**Xpnpep2 – Xaa-Pro aminopeptidase 2, Mus musculus**

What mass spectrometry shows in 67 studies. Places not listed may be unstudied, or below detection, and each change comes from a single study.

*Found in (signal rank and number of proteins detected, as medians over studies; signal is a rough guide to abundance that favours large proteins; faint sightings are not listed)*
  feces (microbial community with Mus musculus)  rank 120 of 680 (3 studies, 83 to 150)
  small intestine epithelium  rank 330 of 4200 (2 studies, 190 to 460)
  feces  rank 180 of 560 (2 studies, 42 to 310)
  ileum  rank 730 of 6100 (1 study)
  cecal contents (microbial community with Mus musculus)  rank 440 of 1800 (1 study)
  intestinal villus  rank 530 of 1000 (1 study)
  jejunum  rank 1600 of 5400 (3 studies, 660 to 5400)
  sciatic nerve  rank 1800 of 6700 (4 studies, 1500 to 2200)
  skin fibroblasts  rank 1800 of 5400 (1 study)
  lung  rank 2100 of 5700 (9 studies, middle half 1800 to 3000)
  kidney tubules  rank 2200 of 6100 (2 studies)
  dorsal root ganglion  rank 2600 of 8800 (2 studies, 2000 to 3200)
  thoracic aorta  rank 2600 of 7900 (1 study)
  3T3-L1 adipocytes  rank 1400 of 2200 (1 study)
  kidney  rank 2400 of 5700 (15 studies, middle half 1400 to 2900)
  small intestine  rank 2400 of 6000 (2 studies, 2000 to 2900)
  intestine  rank 2900 of 8000 (1 study)
  superior mesenteric artery  rank 1700 of 2400 (1 study)
  aorta  rank 2500 of 4800 (1 study)
  subcutaneous white adipose tissue  rank 3100 of 6900 (2 studies, 2600 to 3700)
  left atrium  rank 3400 of 5300 (2 studies, 3200 to 3500)
  heart  rank 3100 of 4500 (1 study)
  paw skin  rank 4100 of 6900 (2 studies, 4000 to 4200)
  kidney glomerulus  rank 4700 of 8800 (1 study)

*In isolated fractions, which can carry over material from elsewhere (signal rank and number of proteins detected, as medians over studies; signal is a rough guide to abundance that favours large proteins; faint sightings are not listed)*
  intestine, integral membranes  rank 240 of 1900 (1 study)
  kidney, extracted fraction  rank 290 of 2300 (1 study)
  lung, integral membranes  rank 460 of 2200 (1 study)
  lung, extracellular vesicles  rank 560 of 2600 (1 study)

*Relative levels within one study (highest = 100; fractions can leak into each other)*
  sciatic nerve 100, dorsal root ganglion 33, paw skin 19
  fractions of 4T1 cells: motile vesicles 100, small extracellular vesicles 75, large extracellular vesicles 57, 2800 g pellet 32, down to blebbisomes 9

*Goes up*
  germ-free vs conventional microbiota — cecum of adult female C57BL/6J mice — quantified only in Germ-free (n=7)
  differentiated enterocyte-like state (Wnt inhibition with IWP-2) vs crypt-like state (Wnt stimulation with CHIR99021) — mini-gut organoids grown from mouse Lgr5+ intestinal stem cells in Matrigel — quantified only in differentiated (n=3)
  differentiated (Wnt inhibition, IWP-2) vs crypt-like (Wnt stimulation, CHIR99021) — mini-gut organoids grown in Matrigel from mouse Lgr5+ intestinal stem cells — quantified only in Differentiated (n=3)
  4-OHT-induced Cdk8 deletion (Cdk8/19 knockout) vs ethanol vehicle — small intestinal organoids from VillinCreER T2 Cdk8 flox/flox Cdk19 knockout mice — 2x (n=3)
  day 21 vs day 7 of osteogenic differentiation — matrix vesicles isolated from extracellular matrix of MC3T3-E1 mouse osteoblast cultures — 2.8x (n=3)

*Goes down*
  T-cadherin siRNA vs control siRNA — C2C12 mouse myotubes — 1.9x (n=4)
  liver-specific Uox knockout vs control — kidney of mice with hepatocyte-specific Uox deletion and control mice — 1.6x (n=6)
  bleomycin-induced fibrosis at day 28 vs healthy day 0 — lung tissue of mice — 2.4x (n=4)
  bleomycin vs saline, in Vcan heterozygous mice — lung tissue of mice — 3.1x (n=3)
  bleomycin (21 days) vs PBS, in wild type — lung of adult C57BL/6J mice — 1.4x (n=3)
  tirapazamine-resistant subline (kept in 5 µM tirapazamine) vs parental line — mouse MH22a hepatoma cells — 1.3x (n=3)
  imiquimod with vehicle gel vs vehicle gel only — back skin of adult mice — 1.5x (n=6)

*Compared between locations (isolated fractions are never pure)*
  dorsal spinal cord vs dorsal root ganglia — Mus musculus — quantified only in DRG (n=6)
  crypt region (Paneth cell-enriched) vs villi — laser-capture microdissected regions of mouse small intestine — 33x lower (n=3)
  villi vs crypts, both pair-fed — Mus musculus — 7.7x higher (n=7)
  kidney vs brain — Mus musculus — 4.3x higher (n=2)
  left atrium vs left ventricle — heart tissue of mice — quantified only in left atrium (n=3)
  lung vs liver, ZT7 — Mus musculus nuclear extract — quantified only in Lung ZT7 (n=3)
  epithelial cell-enriched fraction vs whole jejunum tissue — Mus musculus — 3.1x higher (n=9)